## nup124, Nucleoporin nup124, Schizosaccharomyces pombe

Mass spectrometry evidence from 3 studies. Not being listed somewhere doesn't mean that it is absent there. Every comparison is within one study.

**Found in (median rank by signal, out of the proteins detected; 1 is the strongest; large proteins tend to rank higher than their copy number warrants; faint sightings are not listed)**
cultured cells | #1500 of 3000 (2 studies, 1300 to 1700)

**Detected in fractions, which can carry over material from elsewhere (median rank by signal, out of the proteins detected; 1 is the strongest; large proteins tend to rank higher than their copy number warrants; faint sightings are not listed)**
cultured cells, culture medium | #430 of 2800 (1 study)

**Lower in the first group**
thiamine (3 h, slp1 repression) vs no thiamine (3 h) — fission yeast p41-nmt1:slp1 cells grown in EMM — 1.6x (n=4)
thiamine (4 h, slp1 repression) vs 0 h — fission yeast p41-nmt1:slp1 cells grown in EMM — 1.7x (n=4)
thiamine (5 h, slp1 repression) vs 0 h — fission yeast p41-nmt1:slp1 cells grown in EMM — 2.1x (n=4)
thiamine (6 h, slp1 repression) vs 0 h — fission yeast p41-nmt1:slp1 cells grown in EMM — 2.5x (n=4)
phosphate starvation for 12 h vs phosphate-replete medium — culture medium of Schizosaccharomyces pombe cells grown in defined synthetic medium for 12 h — 2.1x (n=3)